== FAHD2A – Fumarylacetoacetate hydrolase domain containing 2A, Equus caballus [A0A5F5PJB5] ==

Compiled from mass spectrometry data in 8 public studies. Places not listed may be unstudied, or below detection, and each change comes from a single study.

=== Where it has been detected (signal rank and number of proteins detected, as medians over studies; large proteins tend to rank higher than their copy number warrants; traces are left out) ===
yolk sac fluid	no. 77 of 660 (1 study)
left ventricle	no. 320 of 2700 (1 study)
right atrium	no. 370 of 3000 (1 study)
left atrium	no. 420 of 2800 (2 studies, 400 to 440)
superficial digital flexor tendon	no. 820 of 4600 (1 study)
common digital extensor tendon	no. 830 of 3800 (1 study)
deep digital flexor tendon	no. 1000 of 3900 (1 study)
dental pulp	no. 520 of 880 (1 study)
articular cartilage	no. 1200 of 3000 (1 study)
endometrium	no. 1000 of 2000 (1 study)
myofibroblasts	no. 1300 of 3200 (1 study)